# Liver anionic metabolites in wild-type BALB/c mice bearing 4T1 breast tumours versus sham

Wild-type female BALB/c mice were implanted subcutaneously with 4T1 mouse mammary carcinoma cells or sham-operated, and livers were collected 14 days later. Distant tumours of this kind cause weight loss and reshape liver metabolism. Anionic polar metabolites were profiled by ion chromatography with high-resolution mass spectrometry.

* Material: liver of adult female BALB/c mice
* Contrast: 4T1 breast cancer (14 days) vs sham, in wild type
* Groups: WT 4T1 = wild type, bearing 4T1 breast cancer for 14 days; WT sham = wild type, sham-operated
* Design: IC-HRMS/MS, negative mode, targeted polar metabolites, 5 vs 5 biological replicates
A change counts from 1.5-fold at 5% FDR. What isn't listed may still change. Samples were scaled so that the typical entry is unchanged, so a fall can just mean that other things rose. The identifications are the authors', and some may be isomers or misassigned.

Of 99 compounds compared, 9 were higher and 5 lower in “WT 4T1” than in “WT sham”.

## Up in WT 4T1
N-Acetylalanine: 5.4×, 5/5 agree, q=0.003; Cysteinesulfinic acid: 4.2×, 5/5 agree, q=0.04; N-Acetylaspartic acid: 3.2×, 5/5 agree, q=0.02; Uracil: 2.9×, 5/5 agree, q=0.01; 2-Hydroxyglutaric acid: 2.7×, 5/5 agree, q=0.01; Glutaric acid: 2.4×, 5/5 agree, q=0.03; CTP: 2.3×, 5/5 agree, q=0.02; 6-Phosphogluconic acid: 2.1×, 5/5 agree, q=0.01; CDP: 1.7×, 5/5 agree, q=0.04.

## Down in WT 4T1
Phosphoenolpyruvic acid: 3.1×, 5/5 agree, q=0.01; Maltotetraose: 2.6×, 5/5 agree, q=0.02; 2-Dehydrogluconic acid: 2.6×, 5/5 agree, q=0.01; Glucose 1-phosphate: 2.4×, 5/5 agree, q=0.03; Sorbitol 6-phosphate: 1.9×, 5/5 agree, q=0.04.

Uracil and the pyrimidine nucleotides CTP and CDP rise in tumour-bearing livers, in line with enhanced pyrimidine metabolism. Several glycolytic and glycogen-derived intermediates fall, including phosphoenolpyruvate, glucose 1-phosphate and maltotetraose.